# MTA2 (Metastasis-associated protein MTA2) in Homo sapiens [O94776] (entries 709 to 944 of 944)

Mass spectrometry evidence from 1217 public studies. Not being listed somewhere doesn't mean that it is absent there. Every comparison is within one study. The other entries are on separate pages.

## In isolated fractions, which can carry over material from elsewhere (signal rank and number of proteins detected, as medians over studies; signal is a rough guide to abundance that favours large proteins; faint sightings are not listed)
• HEK293 cells, polysome fractions 11-20 | #220 of 2300 (1 study)
• HEK293T cells, polyG inclusions | #110 of 520 (1 study)
• fetal cortex cerebroids, soluble ECM fraction | #290 of 2800 (1 study)
• K562 cells, NP-40-soluble fraction | #400 of 5400 (1 study)
• REH cells, nucleus | #200 of 1400 (1 study)
• HEK293 cells, polysome fractions 9-10 | #300 of 2900 (1 study)
• foreskin fibroblasts, nucleus | #380 of 4500 (1 study)
• keratinocytes, integrin adhesion complexes | #240 of 1500 (1 study)
• U2OS cells, nucleus | #380 of 3100 (1 study)
• SU-DHL-5 cells, chromatin | #400 of 3400 (1 study)
• HEK293 cells, nucleoplasm | #420 of 3700 (2 studies, 420 to 430)
• PC-3 cells, membranes | #500 of 4600 (1 study)
• HEK293 cells, chromatin | #520 of 4500 (1 study)
• HCT116 cells, nucleus | #480 of 3500 (3 studies, 280 to 870)
• HEK293T cells, microsomes | #670 of 6400 (1 study)
• RPMI 8226 cells, cell surface | #450 of 2900 (2 studies, 320 to 580)
• BV-173 cells, cell surface | #440 of 2500 (1 study)
• DiFi cells, extracellular nanoparticles | #320 of 1300 (1 study)
• MDA-MB-231 cells, nucleus | #600 of 4600 (1 study)
• Jurkat cells, extracellular vesicles | #350 of 1600 (1 study)
• RPE1 cells, chromatin | #610 of 4600 (1 study)
• BLaER1 cells, chromatin | #630 of 4800 (1 study)
• LNCaP cells, extracellular vesicles | #570 of 3800 (1 study)
• U2OS cells, chromatin | #560 of 3600 (2 studies, 340 to 770)
• MM.1S cells, cell surface | #540 of 2900 (1 study)
• SEM cells, cell surface | #500 of 2400 (1 study)
• HD-MB03 cells, nucleus | #510 of 2200 (1 study)
• Jurkat cells, nucleus | #480 of 1900 (1 study)
• AMO-1 cells, cell surface | #560 of 2600 (3 studies, 440 to 560)
• AC16 cells, extracellular vesicles | #500 of 2000 (1 study)
• primary NK cells, extracellular vesicles | #470 of 1700 (1 study)
• MEG-01 cells, secretome | #550 of 2300 (1 study)
• L363 cells, cell surface | #620 of 3000 (1 study)
• SUP-B15 cells, cell surface | #560 of 2300 (1 study)
• EBV B lymphoblastoid cells, cell surface | #600 of 2700 (1 study)
• engineered vascular tissue, ECM-enriched extract (guanidine) | #1000 of 7800 (1 study)
• SK-BR-3 cells, membranes | #580 of 2500 (1 study)
• RS4;11 cells, cell surface | #600 of 2600 (1 study)
• KOPN-8 cells, cell surface | #540 of 2100 (1 study)
• ARH-77 cells, cell surface | #590 of 2500 (1 study)
• fetal cortex cerebroids, insoluble extracellular matrix fraction | #590 of 2500 (1 study)
• MDS-L cells, nucleus | #600 of 2400 (1 study)
• kidney organoids, cellular fraction | #820 of 4100 (1 study)
• iPSC-derived cardiac fibroblast matrix, decellularized extracellular matrix | #1000 of 5700 (1 study)
• REH cells, cell surface | #630 of 2300 (1 study)
• MCF-7 cells, extracellular vesicles | #660 of 2400 (2 studies, 630 to 680)
• rhabdomyosarcoma cells, membranes | #900 of 4500 (1 study)
• Man-13 embryonic stem cells, culture medium | #670 of 2300 (1 study)
• HCT116 cells, cytoplasm | #860 of 3200 (1 study)
• virions (Zaire ebolavirus with Homo sapiens) | #880 of 3300 (1 study)
• kidney organoids, extracellular matrix | #910 of 3500 (1 study)
• glioblastoma cells, mitochondria-associated membranes | #1300 of 7500 (1 study)
• HBEC34-KT cells, culture medium | #1100 of 5000 (1 study)
• HEK293 cells, Sarkosyl-soluble fraction | #960 of 3300 (1 study)
• pancreatic cancer cell lines, culture medium | #1100 of 4100 (1 study)
• LS1034 cells, culture medium | #1400 of 5700 (1 study)
• colorectal cancer cell lines, culture medium | #1200 of 4100 (1 study)
• lung cancer cell lines, culture medium | #1200 of 4100 (1 study)
• HEK293 cells, soluble fraction | #1300 of 4300 (1 study)
• IMR-90 cells, insoluble fraction | #1600 of 7300 (1 study)
• IMR-90 cells, soluble fraction | #1700 of 7100 (1 study)
• Huh7 cells, cytoplasm | #1700 of 5700 (1 study)

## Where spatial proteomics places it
• nucleus | NCI-H1975 cells, U2OS cells, liver, HEK293 cells, SGBS adipocytes, SGBS preadipocytes, THP-1 cells, iNeurons
• chromatin | U2OS cells, CFBE41o- cells, A549 cells

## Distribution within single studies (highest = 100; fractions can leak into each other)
• Kupffer cells 100, liver sinusoidal endothelial cells 44, hepatic stellate cells 23, hepatocytes 22
• RKO cells 100, HT-29 cells 83, induced pluripotent stem cells 53
• stromal vascular fraction 100, white adipose tissue 42, adipocytes 19
• PH5CH hepatocytes 100, Hep3B cells 83, Huh7 cells 81, HuH-1 cells 59, down to PLC/PRF/5 cells 25
• NCI-H1975 cells 100, Jurkat cells 87, K562 cells 84, BLM cells 80, down to NCI-H2030 cells 31
• Panc 10.05 cells 100, HPAC cells 79, SW1990 cells 73, AsPC-1 cells 73, down to PANC-1 cells 49
• PH5CH-LTm cells 100, PH5CM-LTb1 cells 92, PH5CH cells 88, Hep3B cells 73, down to PLC/PRF/5 cells 22
• GIN8 cells 100, GIN31 cells 73, GIN28 cells 50, astrocytes 36
• fractions of neural stem cells: nucleus 100, whole 24, cytosol 10
• fractions of MDA-MB-231 cells: small extracellular vesicles 100, large extracellular vesicles 26, blebbisomes 17, motile vesicles 10

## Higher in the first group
• human A549 cells | NS1 G184R vs NS1 G184 virus (dsRNA-binding mutant, F103/M106 background) | 1.6-fold (n=6)
• primary chronic lymphocytic leukemia B cells from peripheral blood of patients, cultured ex vivo | 96 h after BCR stimulation vs before stimulation | 1.9-fold (n=6)
• embryoid bodies differentiated from human hi12 iPSCs vs human hi12 induced pluripotent stem cells | embryoid bodies vs iPSCs | 1.6-fold (n=3)
• crude chromatin fraction of human HEK293 cells | heat shock vs control | 1.5-fold (n=3)
• human HFF-1 foreskin fibroblasts | HCMV infection (72 h) vs mock, in wild-type cells | 1.6-fold (n=4)
• human HFF-1 foreskin fibroblasts | HCMV infection (72 h) vs mock, in ZAP knockout cells | 1.6-fold (n=4)
• human HT-29 colorectal adenocarcinoma cells | 50 µM mitragynine (24 h) vs DMSO vehicle | 2-fold (n=5)
• H9 human embryonic stem cells differentiating into induced neurons by NGN2 induction | day 1 vs day 0 of neuronal differentiation | 1.8-fold (n=2)
• H9 human embryonic stem cells differentiating into induced neurons by NGN2 induction | day 2 vs day 0 of neuronal differentiation | 1.5-fold (n=2)
• H9 human embryonic stem cells differentiating into induced neurons by NGN2 induction | day 4 vs day 0 of neuronal differentiation | 1.7-fold (n=2)
• H9 human embryonic stem cells differentiating into induced neurons by NGN2 induction | day 6 vs day 0 of neuronal differentiation | 1.8-fold (n=2)
• H9 human embryonic stem cells differentiating into induced neurons by NGN2 induction | day 12 vs day 0 of neuronal differentiation | 1.7-fold (n=2)
• human induced pluripotent stem cells 201B7 vs human dermal fibroblasts HDF1388 in culture | iPSC 201B7 vs parental dermal fibroblasts | 1.6-fold (n=3)
• small extracellular vesicles from the supernatant of human iPSC-derived astrocytes | JC polyomavirus infection (day 14) vs mock infection | 6.9-fold (n=4)
• small extracellular vesicles from the supernatant of human iPSC-derived astrocytes | JC polyomavirus infection (day 28) vs mock infection | quantified only in JCPyV D28 (n=4)
• human KOLF2.1J iPSCs differentiated into neurons in culture | day 3 of neuronal differentiation vs undifferentiated iPSCs | 1.9-fold (n=5)
• human NGN3-inducible iPSC-derived neurons (NGN3m line) differentiated in culture | day 1 vs day 0 of doxycycline-induced NGN3 differentiation | 1.5-fold (n=3)
• human NGN3-inducible iPSC-derived neurons (NGN3m line) differentiated in culture | day 3 vs day 0 of doxycycline-induced NGN3 differentiation | 1.9-fold (n=3)
• human NGN3-inducible iPSC-derived neurons (NGN3m line) differentiated in culture | day 5 vs day 0 of doxycycline-induced NGN3 differentiation | 2-fold (n=3)
• human Ff-I01 iPSCs differentiated into hepatocyte-like cells in 2D culture | day 7 of differentiation vs day 0 iPSCs | 1.4-fold (n=3)
• liver tissue from patients with hepatocellular carcinoma | hepatocellular carcinoma tumor vs adjacent non-tumor tissue | 1.9-fold (n=124)
• formalin-fixed paraffin-embedded liver tissue from patients with hepatocellular carcinoma | lymphocyte-rich hepatocellular carcinoma vs adjacent normal tissue | 2.6-fold (n=13)
• immune cell-depleted cell pellets (tumor, hepatocyte and stromal cells) from liver tissue of patients with hepatocellular carcinoma | hepatocellular carcinoma tumor vs adjacent non-tumorous liver | 2-fold (n=29)
• early-stage non-small cell lung cancer tumours | large cell neuroendocrine carcinoma vs adenocarcinoma | 1.3-fold (n=10)
• extracellular vesicles secreted by human MOLM-14 acute myeloid leukemia cells | 100 nM crenolanib vs DMSO control | 1.5-fold (n=3)
• extracellular vesicles secreted by human MOLM-14 acute myeloid leukemia cells | 10 nM crenolanib plus 50 nM HPI-1 vs DMSO control | 1.4-fold (n=3)
• 3D neural stem cell spheroids derived from human SBAD2 iPSCs by neural induction vs human SBAD2 induced pluripotent stem cells | day 21 neural stem cells vs day 0 iPSCs | 1.7-fold (n=5)
• laser-microdissected grey matter of temporal cortex from human post-mortem brain | semantic dementia vs non-demented controls | 1.5-fold (n=22)
• culture supernatant of human THP-1 cells | TNF plus cycloheximide (24 h) vs before treatment | 1.9-fold (n=4)
• culture supernatant of human U937 cells | TNF plus Smac mimetic plus IDN-6556 (3 h) vs untreated | 2.3-fold (n=4)
• culture supernatant of human U937 cells | TNF plus Smac mimetic (7 h) vs untreated | 2.7-fold (n=4)
• culture supernatant of human U937 cells | TNF plus Smac mimetic plus IDN-6556 (7 h) vs untreated | 2.8-fold (n=4)

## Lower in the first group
• human 1BR3-hTERT immortalized fibroblasts | 6 Gy irradiation (48 h) vs untreated, in PBRM1 knockout cells | 1.5-fold (n=2)
• human A549 lung adenocarcinoma cells | bleomycin (60 ug/mL, 72 h) vs DMSO control | 1.5-fold (n=5)
• engineered cardiac microtissues from human embryonic stem cell-derived cardiomyocytes and fibroblasts | hESC-macrophage engraftment vs no macrophages, day 14 | 1.7-fold (n=9)
• human cerebral organoids derived from stem cells | day 120 vs day 0 of differentiation | 1.4-fold (n=4)
• human CRL-1620 brain cancer cells | Plasmax vs DMEM culture medium | quantified only in DMEM (n=3)
• human neocortex-derived neuroepithelial stem cell cultures | 60 days of differentiation vs undifferentiated stem cells | 1.7-fold (n=3)
• human neocortex-derived neuroepithelial stem cell cultures | 90 days of differentiation vs undifferentiated stem cells | 1.7-fold (n=3)
• human neocortex-derived neuroepithelial stem cell cultures | 120 days of differentiation vs undifferentiated stem cells | 1.9-fold (n=2)
• adipocytes differentiated in culture from stromal vascular fraction cells of human subcutaneous adipose tissue | rosiglitazone vs solvent control | 1.8-fold (n=7)
• human EW-7 Ewing sarcoma cells with doxycycline-inducible EWSR1-FLI1 shRNA | doxycycline-induced EWSR1-FLI1 knockdown vs untreated | 1.6-fold (n=3)
• patient-derived GNS166 glioma stem cells cultured as adherent neural stem cell cultures | 5 µM FRB44 vs untreated | 1.6-fold (n=4)
• patient-derived GNS166 glioma stem cells cultured as adherent neural stem cell cultures | 5 µM FRB56 vs untreated | 1.5-fold (n=4)
• human induced pluripotent stem cells undergoing hepatogenic differentiation | day 12 of hepatogenic differentiation vs day 0 undifferentiated | 3.5-fold (n=4)
• human embryonic stem cell-derived skeletal muscle myotubes (GENEA016 line) differentiated in culture | follistatin vs untreated | 2-fold (n=3)
• human HT-1080 fibrosarcoma cells | miR-940 overexpression vs control pre-miR transfection | 1.6-fold (n=4)
• human hTERT RPE-1 retinal pigment epithelial cells | ionizing radiation-induced senescence vs proliferating cells | 2.9-fold (n=4)
• human imBMEP-A immortalized bone marrow erythroid progenitor cells | day 7 vs day 0 of differentiation | 4.4-fold (n=8)
• NP-40-insoluble fraction of human IMR90 lung fibroblasts | replicative senescent vs proliferative | 1.7-fold (n=4)
• NP-40-insoluble fraction of human IMR90 lung fibroblasts | replicative senescent vs proliferative, both ATP-supplemented | 1.6-fold (n=4)
• NP-40-soluble fraction of human IMR90 lung fibroblasts | replicative senescent vs proliferative | 1.7-fold (n=4)
• NP-40-soluble fraction of human IMR90 lung fibroblasts | replicative senescent vs proliferative, both ATP-supplemented | 1.7-fold (n=4)
• total lysate of human IMR90 lung fibroblasts | replicative senescent vs proliferative | 1.6-fold (n=4)
• proliferative early-passage human IMR90 lung fibroblasts | Inflachromene (5 days) vs untreated | 2-fold (n=3)
• proliferative early-passage human IMR90 lung fibroblasts | serum starvation (0.01% FBS, 1 day) vs complete medium | 1.6-fold (n=3)
• human IMR90 lung fibroblasts | replicative senescence vs proliferative cells | 1.5-fold (n=4)
• induced hepatocytes differentiated from human iPSCs in culture vs human induced pluripotent stem cells | induced hepatocytes vs iPSCs, both control | 2.1-fold (n=5)
• human iPSC-derived NGN2-induced glial-free excitatory neurons (igNeurons) differentiated from iPSCs | 9 days of differentiation vs undifferentiated iPSCs | 1.8-fold (n=3)
• human iPSC-derived NGN2-induced glial-free excitatory neurons (igNeurons) differentiated from iPSCs | day 40 neurons vs undifferentiated iPSCs | 4.7-fold (n=3)
• human iPSC-derived cardiomyocytes | day 60 vs day 5 of maturation, wild type | 2-fold (n=3)
• human iPSC-derived cardiomyocytes | day 60 vs day 5 of maturation, cTnC D65A mutant | 3.4-fold (n=3)
• human KOLF2.1J iPSCs differentiated into neurons in culture | day 14 of neuronal differentiation vs undifferentiated iPSCs | 1.5-fold (n=5)
• human KOLF2.1J iPSCs differentiated into neurons in culture | day 21 of neuronal differentiation vs undifferentiated iPSCs | 1.6-fold (n=5)
• human KOLF2.1J iPSCs differentiated into neurons in culture | day 28 of neuronal differentiation vs undifferentiated iPSCs | 1.7-fold (n=5)
• human Ff-I01 iPSCs differentiated into hepatocyte-like cells in 2D culture | day 13 of differentiation vs day 0 iPSCs | 2.3-fold (n=3)
• human Ff-I01 iPSCs differentiated into hepatocyte-like cells in 2D culture | day 17 of differentiation vs day 0 iPSCs | 2.9-fold (n=2)
• human Ff-I01 iPSCs differentiated into hepatocyte-like cells in 2D culture | day 21 of differentiation vs day 0 iPSCs | 2.2-fold (n=3)
• human jejunal enteroids derived from adult stem cells | apical-out suspension culture vs Matrigel culture, both in differentiation medium for 6 days | 2.9-fold (n=4)
• NP-40-soluble proteins of human K562 cells | heat shock (0 h recovery) vs mock shock | 1.3-fold (n=3)
• NP-40-soluble proteins of human K562 cells | heat shock (1 h recovery) vs mock shock | 1.3-fold (n=3)
• immortalized human KM155C25 skeletal muscle satellite cells | differentiation day 3 (72 h) vs proliferating myoblasts (day -1) | 1.3-fold (n=3)
• immortalized human KM155C25 skeletal muscle satellite cells | differentiation day 4 (96 h) vs proliferating myoblasts (day -1) | 1.4-fold (n=3)
• fresh-frozen tumour tissue from patients with liver or bile duct cancers | hepatocellular carcinoma vs intrahepatic cholangiocarcinoma on normal liver | 3.2-fold (n=6)
• human LNCaP prostate cancer cells vs human RWPE-1 benign prostate epithelial cells | LNCaP prostate cancer cells vs benign RWPE-1 cells, both in MEM | 1.9-fold (n=3)
• human LUHMES cells differentiated towards neurons in culture | day 15 of differentiation vs day 0, wild type | 1.6-fold (n=3)
• human MCF7 breast cancer cells | long-term estrogen-deprived (LTED) vs parental, both serum-starved and unstimulated | 1.8-fold (n=3)
• human MCF7 breast cancer cells | long-term estrogen-deprived (LTED) cells in their own estrogen-free medium vs parental cells in normal medium | 1.7-fold (n=3)
• human MCF7 breast cancer cells | long-term estrogen deprivation vs parental regular medium | 1.6-fold (n=3)
• human MDA-MB-231 breast cancer cells | palbociclib (7 days) vs DMSO, in serum-containing medium | 2.2-fold (n=2)
• human MDA-MB-231 breast cancer cells | palbociclib (7 days) vs DMSO, serum-free medium for the last 24 h | 2.1-fold (n=3)
• WHO grade I meningioma tumour tissue from patients | formalin-fixed paraffin-embedded vs fresh frozen preservation | 1.6-fold (n=8)
• primary human myotubes differentiated in culture from skeletal muscle myoblasts in serum-free medium | day 10 vs day 1 of differentiation, with IGF1 | 2.6-fold (n=4)
• membrane proteins enriched by Triton X-114 phase separation from human P493-6 cells | 100 nM IMP1088 for 18 h vs DMSO | 1.6-fold (n=4)
• human PANC-1 pancreatic cancer cells | RMC-7977 (168 h) vs DMSO | 1.5-fold (n=3)
• human prostate cancer cells | PDIA1 knockdown vs scrambled control | 3.6-fold (n=5)
• human ReNcell neural stem cells differentiated into neurons | day 3 vs day 0 of neuronal induction, 2D culture | 1.4-fold (n=2)
• human ReNcell neural stem cells differentiated into neurons | day 8 vs day 0 of neuronal induction, 2D culture | 1.7-fold (n=2)
• human ReNcell neural stem cells differentiated into neurons | day 18 vs day 0 of neuronal induction, 2D culture | 2.1-fold (n=2)
• human ReNcell neural stem cells differentiated into neurons | day 8 vs day 0 of neuronal induction, 3D culture | 1.4-fold (n=2)
• human ReNcell neural stem cells differentiated into neurons | day 18 vs day 0 of neuronal induction, 3D culture | 1.6-fold (n=2)
• human SH-SY5Y neuroblastoma cells | differentiation for 10 days vs undifferentiated, wild type | 2.2-fold (n=3)
• sonicate fluid from arthroplasty components removed at revision surgery from people | periprosthetic joint infection vs non-infectious arthroplasty failure | 1.7-fold (n=24)
• human WI-38 fibroblast cells | aging vs control | 2.7-fold

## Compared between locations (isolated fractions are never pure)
• Homo sapiens A549 cells | late vs early endosomes, infected without amphotericin B | 2.2-fold higher (n=3)
• Homo sapiens | primary adipocytes vs stromal vascular fraction | 5.2-fold lower (n=7)
• archival FFPE triple-negative breast cancer tissue, laser-microdissected cellular neighborhoods | immune-enriched vs tumor-enriched cellular neighborhood | 1.5-fold lower (n=4)
• Homo sapiens CD4+ T cells | nucleus vs cytosol, resting cells | 3.8-fold higher (n=3)
• Homo sapiens cultured cells | nucleus vs cytoplasm in mock-infected cells | 4.3-fold higher (n=4)
• conditioned medium of human DiFi colorectal cancer cells | supermeres vs extracellular vesicle pellet, 2D culture | 8.1-fold lower (n=3)
• laser-capture microdissected formalin-fixed lung tissue from humans | epithelium overlying fibroblastic foci vs IPF alveoli | 1.8-fold higher (n=11)
• Homo sapiens | fibroblasts vs embryonic stem cells | 1.6-fold higher (n=3)
• laser-capture microdissected formalin-fixed lung tissue from humans | fibroblastic foci vs IPF alveoli | 3.1-fold lower (n=12)
• Homo sapiens foreskin fibroblasts | nuclear vs cytoplasmic fraction, mock-infected | 28-fold higher (n=3)
• Homo sapiens | immortalized HCMEC/D3 cells vs primary HBMVEC | 1.6-fold higher (n=3)
• Homo sapiens HEK293F cells | nuclear fraction vs cytoplasmic fraction | 11-fold higher (n=4)
• Homo sapiens | HepG2 cells vs PH5CH hepatocytes | 3.1-fold lower (n=3)
• Homo sapiens | HLE cells vs PH5CH hepatocytes | 2.1-fold lower (n=3)
• Homo sapiens | HT-29 cells vs iPSCs | 1.5-fold higher (n=3)
• Homo sapiens | hiPS cells vs HEK293 cells, both carrying inducible KRAB-dCas9 | 2.3-fold lower (n=3)
• Homo sapiens iPSC-derived cortical neurons | neurites vs somata, wild-type ZNF804A | 2.6-fold lower (n=5)
• Homo sapiens | KURAMOCHI vs OVSAHO cells | 1.5-fold lower (n=6)
• sorted cells of the IDH1-mutant astrocytoma-derived line LGG275 after growth factor withdrawal | CD44-negative GLAST-negative oligodendrocyte-like cells vs CD44-positive GLAST-positive astrocyte-like cells | 1.8-fold higher (n=3)
• Homo sapiens | liver sinusoidal endothelial cells vs hepatocytes | 2.1-fold higher (n=3)
• Homo sapiens | low-density vs normal-density neutrophils, both after surgery | 2.4-fold higher (n=4)
• extracellular vesicles from human MDA-MB-231 breast cancer cells | MoVes vs small EVs | 10-fold lower (n=3)
• Homo sapiens | monocytes vs CD8+ T cells | 1.6-fold lower (n=4)
• human neural stem cells | nucleus vs whole cell input | 3.9-fold higher (n=4)
• human neural stem cells | nucleus vs cytosol | 8.3-fold higher (n=4)
• Homo sapiens | stroma vs tumor epithelium | 1.6-fold lower (n=15)
• Homo sapiens | PC3 vs 22RV1 cells, both vehicle controls in full medium | 2.5-fold higher (n=2)
• Homo sapiens | RKO cells vs iPSCs | 1.8-fold higher (n=3)
• Homo sapiens | SCC-25 cells vs HSC-6 cells | 1.7-fold lower (n=3)
• human SW480 colorectal cancer cells | small extracellular vesicles vs cell lysate | quantified only in SW480 lysate (n=3)
• human SW620 colorectal cancer cells | small membrane-bound remnants vs cell lysate | quantified only in SW620 lysate (n=3)
• Homo sapiens | whole adipose tissue vs stromal vascular fraction | 2.3-fold lower (n=7)

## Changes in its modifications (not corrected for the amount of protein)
• K152 ubiquitination (GlyGly-Lys) (O94776): human A549-ACE2 cells | SARS-CoV-2 infection (24 h) vs mock | 1.8-fold lower (n=4)
• K592 acetylation (O94776): human HAP1 cells | MS-275 (3 µM, 6 h) vs untreated | 4.7-fold higher (n=3)
• K592 acetylation (O94776): human HAP1 cells | MS-275 (3 µM, 24 h) vs untreated | 13-fold higher (n=3)
• K592 acetylation (O94776): human HAP1 cells | catalytically inactive HDAC1 transgene vs wild type | 4.1-fold higher (n=3)
• K592 acetylation (O94776): human HAP1 cells | catalytically inactive HDAC2 transgene vs wild type | 3.9-fold higher (n=3)
• K592 acetylation (O94776): human HAP1 cells | HDAC2 knockout with catalytically inactive HDAC2 vs wild type | 5.2-fold higher (n=3)
• K595 acetylation (O94776): human HAP1 cells | MS-275 (3 µM, 6 h) vs untreated | 1.6-fold higher (n=3)
• K595 acetylation (O94776): human HAP1 cells | MS-275 (3 µM, 24 h) vs untreated | 2.4-fold higher (n=3)
• K595 acetylation (O94776): human HAP1 cells | catalytically inactive HDAC2 transgene vs wild type | 1.5-fold higher (n=3)
• K595 acetylation (O94776): human HAP1 cells | HDAC2 knockout with catalytically inactive HDAC2 vs wild type | 1.8-fold higher (n=3)
• S433 phosphorylation (O94776): human MIA PaCa-2 pancreatic cancer cells | MRTX1257 (24 h) vs DMSO | 1.4-fold lower (n=4)
• S435 phosphorylation (O94776): human 5637 bladder cancer cells | hypoxia and glucose deprivation vs normoxia and glucose-replete | 2.4-fold lower (n=3)
• S435 phosphorylation (O94776): human HCT116 cells | Salmonella infection (2 h) vs uninfected | 1.6-fold lower (n=3)
• S435 phosphorylation (O94776): human RPE1 epithelial cells | DYRK1B-SFB overexpression (doxycycline, 36 h) vs DYRK1B control line | 1.3-fold higher (n=2)
• S435 phosphorylation (O94776): human SW-480 colorectal adenocarcinoma cells | LB-100 (4 µM, 12 h) vs untreated | 1.5-fold higher (n=4)
• S435 phosphorylation (O94776): human SW837 colorectal cancer cells | MRTX1257 (72 h) vs DMSO | 1.4-fold lower (n=4)
• S435 phosphorylation (O94776): human U251 glioblastoma cells | 10 µM ALGERNON (72 h) vs untreated | 1.6-fold higher (n=4)
• S548 phosphorylation (O94776): human BL-2 Burkitt lymphoma cells | 30 min anti-IgM stimulation vs unstimulated, both with DMSO solvent | 1.8-fold higher (n=2)
• S548 phosphorylation (O94776): human D425 medulloblastoma cells | Prostetin (250 nM, 1 h) vs DMSO, both stimulated with bFGF | 1.5-fold lower (n=3)
• S548 phosphorylation (O94776): human OVCAR5 ovarian cancer cells | cisplatin for 24 h vs untreated, V5-CT45 cells | quantified only in CT45 cisplatin 24h (n=4)
• S587 phosphorylation (O94776): human retinal pigment epithelial cells | USP7 inhibitor (4 h) vs untreated | 1.4-fold higher (n=2)
• S587 phosphorylation (O94776): human retinal pigment epithelial cells | okadaic acid vs untreated | 3.5-fold higher (n=3)
• S587 phosphorylation (O94776): human pluripotent stem cells differentiating into cerebral organoids | 4 days vs 0 min of differentiation | 1.4-fold higher (n=4)
• S587 phosphorylation (O94776): human pluripotent stem cells differentiating into cerebral organoids | 8 days vs 0 min of differentiation | 1.4-fold higher (n=4)
• T505 phosphorylation (O94776): human MDA-MB-231 breast cancer cells | 500 nM HSND80 (4 h) vs DMSO | 2.2-fold lower (n=4)
• T505 phosphorylation (O94776): human MDA-MB-231 breast cancer cells | 500 nM HSND80 (24 h) vs DMSO | 2.2-fold lower (n=4)
• T505 phosphorylation (O94776): human SW-480 colorectal adenocarcinoma cells | LB-100 (4 µM, 12 h) vs untreated | 3.8-fold higher (n=4)
• T534 phosphorylation (O94776): human A549 cells | HBSS starvation (1 h) vs fed DMEM | 2.2-fold lower (n=6)
• T534 phosphorylation (O94776): human cardiac myocytes (HCM) in culture | 10% serum (10 min) vs untreated | 3.1-fold higher (n=4)
• T534 phosphorylation (O94776): human NCI-H358 lung cancer cells | MRTX1257 (24 h) vs DMSO | 1.7-fold lower (n=4)
• T534 phosphorylation (O94776): human MIA PaCa-2 pancreatic cancer cells | MRTX1257 (24 h) vs DMSO | 2.3-fold lower (n=4)
• T534 phosphorylation (O94776): human PANC-1 pancreatic carcinoma cells | vvDD-IL2 vaccinia virus infection vs mock | 2.4-fold lower (n=4)
• T534 phosphorylation (O94776): human U2OS osteosarcoma cells | ionizing irradiation vs untreated, urea lysis | 2.5-fold lower (n=3)
• T534 phosphorylation (O94776): human U2OS osteosarcoma cells | ionizing irradiation vs untreated, RNA-Bee lysis | 3-fold lower (n=3)
• T540 phosphorylation (O94776): human SW-480 colorectal adenocarcinoma cells | LB-100 (4 µM, 12 h) vs untreated | 7.3-fold higher (n=4)
• Y437 tyrosine phosphorylation (O94776): human DOHH2 B-cell lymphoma cells | CSK inhibitor (15 min) vs DMSO | 1.5-fold lower (n=3)